## SH3BGRL3, SH3 domain-binding glutamic acid-rich-like protein in Macaca fascicularis

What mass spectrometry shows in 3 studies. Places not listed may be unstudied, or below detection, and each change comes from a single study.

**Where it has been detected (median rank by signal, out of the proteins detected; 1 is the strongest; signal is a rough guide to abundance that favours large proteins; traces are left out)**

spinal cord [rank 710 of 5200 (1 study)]
cerebral cortex [rank 970 of 5300 (1 study)]
liver [rank 1900 of 4300 (1 study)]

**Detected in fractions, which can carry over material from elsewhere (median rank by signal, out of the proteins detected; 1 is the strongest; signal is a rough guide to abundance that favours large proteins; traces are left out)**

cerebral cortex, synaptosomes [rank 1300 of 7900 (1 study)]